Title: Psmb5, Proteasome subunit beta in Cricetulus griseus

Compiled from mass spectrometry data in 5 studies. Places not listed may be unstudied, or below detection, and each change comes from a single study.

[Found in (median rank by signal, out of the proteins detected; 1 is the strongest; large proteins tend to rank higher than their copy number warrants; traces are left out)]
  CHO-K1 cells; #540 of 4400 (3 studies, 280 to 610)
  CHO-K1GS cells; #780 of 4700 (1 study)

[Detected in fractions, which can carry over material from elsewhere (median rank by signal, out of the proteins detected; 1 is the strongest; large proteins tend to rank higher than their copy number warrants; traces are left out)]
  CHO cells, culture medium; #340 of 1400 (1 study)

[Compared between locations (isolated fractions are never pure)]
  small extracellular vesicles vs microvesicles, late death phase — Cricetulus griseus CHO-K1 cells — quantified only in EV late death (n=2)